rne, Ribonuclease E, Mycobacterium tuberculosis

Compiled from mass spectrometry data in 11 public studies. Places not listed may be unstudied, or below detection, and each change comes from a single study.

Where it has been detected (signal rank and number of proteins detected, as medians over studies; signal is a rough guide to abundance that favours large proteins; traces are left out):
cultured cells — no. 250 of 2100 (10 studies, middle half 200 to 320)

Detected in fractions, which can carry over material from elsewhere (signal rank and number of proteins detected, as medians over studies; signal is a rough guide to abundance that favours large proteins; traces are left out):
cultured cells, culture medium — no. 200 of 780 (1 study)

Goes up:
zinc-limited vs zinc-replete medium — Mycobacterium tuberculosis H37Rv cultures in Sauton's medium — 13-fold (n=3)